**Methanococcus maripaludis MMP0369, Methanogen extracellular protein (TIGR04279 family) [Q6M0A2]**

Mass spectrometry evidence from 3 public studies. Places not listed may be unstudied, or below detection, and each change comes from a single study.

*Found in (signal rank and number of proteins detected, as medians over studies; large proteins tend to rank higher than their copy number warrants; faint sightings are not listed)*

• cultured cells (Methanococcus maripaludis with Desulfovibrio vulgaris) | rank 390 of 3000 (1 study)
• cultured cells | rank 200 of 730 (3 studies, 160 to 850)

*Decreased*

• syntrophic coculture of Methanococcus maripaludis and Desulfovibrio vulgaris | HR2 coculture sample 1000 vs ancestral coculture | 2-fold (n=5)